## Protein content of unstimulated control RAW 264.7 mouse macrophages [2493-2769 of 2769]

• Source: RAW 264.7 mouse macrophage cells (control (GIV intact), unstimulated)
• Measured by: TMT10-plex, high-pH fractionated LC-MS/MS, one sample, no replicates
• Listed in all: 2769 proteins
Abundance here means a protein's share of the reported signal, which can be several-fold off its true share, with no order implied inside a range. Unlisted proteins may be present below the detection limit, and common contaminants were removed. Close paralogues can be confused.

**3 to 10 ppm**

• 9930111J21Rik1
• Abr
• Acad10
• Acat2
• Acsl4
• Actr10
• Adcy10
• Agap3
• Agfg2
• Ahcyl1
• Akap11
• Akr1b8
• Akt2
• Anapc1
• Ankle2
• Ankrd17
• Ap1g2
• Arfgef2
• Arid3a
• Arr3
• Asrgl1
• Atad2b
• Atg16l1
• Atp2b1
• Bad
• Bccip
• Bckdk
• Bcs1l
• Becn1
• Btbd3
• C130026I21Rik
• Camlg
• Card9
• Cbr3
• Ccdc134
• Ccdc43
• Ccdc91
• Cdk6
• Cep350
• Cfl2
• Cgnl1
• Chchd2
• Chd3
• Ckap5
• Cnst
• Cog7
• Col18a1
• Commd1
• Crat
• Cstf2
• Cwc27
• Cyth3
• Cyth4
• Dcaf7
• Dchs2
• Ddb1
• Dgcr8
• Dgkz
• Dis3
• Dnpep
• Dsp
• Ehmt1
• Ero1b
• Exoc8
• Exog
• Exosc8
• Fam83h
• Fer
• Flot1
• Fmnl1
• Foxk2
• Fstl1
• Galt
• Gbp2
• Gcn1
• Gfm1
• Gnaq
• Golga1
• Golph3
• Grwd1
• Gstm3
• Gstz1
• H2ax
• H3-5
• Hfe
• Ifi214
• Inhca
• Ints1
• Iqsec1
• Jak1
• Kdm1a
• Kif3a
• Kpna3
• Lama5
• Leng8
• Lgals6
• Lrp12
• Map1s
• Mapkapk2
• Mapkapk3
• Mcmbp
• Mdn1
• Micu2
• Mpdz
• Msi2
• Mta1
• Mtch1
• Myh10
• Myo1a
• Ncor1
• Ndrg3
• Nek9
• Nfkbiz
• Nfs1
• Nhsl3
• Nop53
• Npepl1
• Nup160
• Oga
• Pabpn1
• Pak4
• Pbxip1
• Pcca
• Pck2
• Pde3a
• Pdlim7
• Pes1
• Phip
• Phldb1
• Phrf1
• Pi4kb
• Pigs
• Pin1
• Pirb
• Plxnd1
• Pmpcb
• Ppfia1
• Ppm1h
• Ppp4c
• Ppp4r3b
• Prcc
• Prkar1b
• Prkra
• Prpf6
• Prpsap2
• Prrc2b
• Ptpn18
• Pycr2
• UPF0461 protein C5orf24 homolog (Q80X32)
• UPF0235 protein C15orf40 homolog (Q9CRC3)
• Rab21
• Rab33b
• Ralgapb
• Rap2c
• Rassf4
• Rcor3
• Rexo4
• Rgl2
• Ric3
• Ripor3
• Rprd1b
• Rras
• Rsrc1
• Sap130
• Sdc4
• Sec16a
• Septin6
• Setd2
• Shroom3
• Sidt2
• Sin3a
• Sin3b
• Slc39a10
• Slirp
• Sms
• Snx14
• Snx15
• Specc1l
• Spen
• Srm
• Srp68
• Strn4
• Taok1
• Tbc1d5
• Tbxas1
• Tex14
• Tgfb1
• Tifa
• Timm17b
• Tkfc
• Tlr3
• Tm9sf2
• Tmem38b
• Tnfsf13
• Tnxb
• Tpsab1
• Trappc8
• Trmt10c
• Ubp1
• Ubqln2
• Usp16
• Usp33
• Usp8
• Usp9x
• Vcpip1
• Vmn2r111
• Vps36
• Vwa8
• Wapl
• Zcchc8

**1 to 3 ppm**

• Abca1
• Acacb
• Actg1
• Adamts19
• Ap1s1
• Atp4a
• Atp7a
• Avl9
• Birc6
• Cand1
• Celsr3
• Cep131
• Chmp6
• Ctdp1
• Cul3
• Cyth2
• Dapk3
• Dennd4b
• Dmxl2
• Dnajb2
• Elmo2
• Eno2
• Eno4
• Fnbp4
• Fndc1
• Gigyf1
• Gm10073
• Gm42715
• Gnptab
• Gtf2e2
• Hpcal1
• Ifi205b
• Ktn1
• Lztfl1
• Macrod1
• Micall2
• Nck2
• Nedd1
• Noc3l
• Paat
• Paics
• Pip4k2b
• Ppp4r3a
• Prkar2b
• Rif1
• Rilpl1
• Rpap3
• Slamf7
• Sphkap
• Stat2
• Syne1
• Tank
• Tbc1d2
• Tgfbi
• Tnfaip2
• Tomm22
• Ttf1
• Yy1

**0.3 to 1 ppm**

• Adgra3
• Esyt2
• Fryl
• Gm27029
• Herc1
• Kmt2b
• Nckipsd
• Pdgfrb
• Syne2